# Chlorocebus sabaeus UBR5 – Ubiquitin protein ligase E3 component n-recognin 5

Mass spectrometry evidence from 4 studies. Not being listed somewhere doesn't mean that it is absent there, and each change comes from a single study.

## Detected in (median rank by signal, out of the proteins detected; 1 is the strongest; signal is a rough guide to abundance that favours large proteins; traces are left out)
* Vero E6 cells [no. 1900 of 5100 (2 studies, 1400 to 2400)]
* Vero E6 cells (Chlorocebus sabaeus with Severe acute respiratory syndrome coronavirus 2) [no. 2100 of 4400 (3 studies, 1700 to 3000)]
* COS-7 cells [no. 3400 of 7900 (1 study)]